## metK (S-adenosylmethionine synthase), Bordetella pertussis

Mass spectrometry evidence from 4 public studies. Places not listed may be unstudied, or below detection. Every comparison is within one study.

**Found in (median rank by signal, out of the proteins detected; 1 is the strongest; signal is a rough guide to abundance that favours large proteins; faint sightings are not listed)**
• cultured cells | #100 of 1500 (4 studies, 56 to 160)

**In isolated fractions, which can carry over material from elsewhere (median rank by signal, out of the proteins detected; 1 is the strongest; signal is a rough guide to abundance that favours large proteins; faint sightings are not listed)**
• cultured cells, culture medium | #150 of 710 (1 study)

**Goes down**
• hfq deletion vs wild type, both in iron-depleted medium — Bordetella pertussis Tohama I cultured in Steiner-Scholte medium — 2.9× (n=4)
• iron-depleted vs iron-replete medium, hfq mutant — Bordetella pertussis Tohama I cultured in Steiner-Scholte medium — 2.9× (n=4)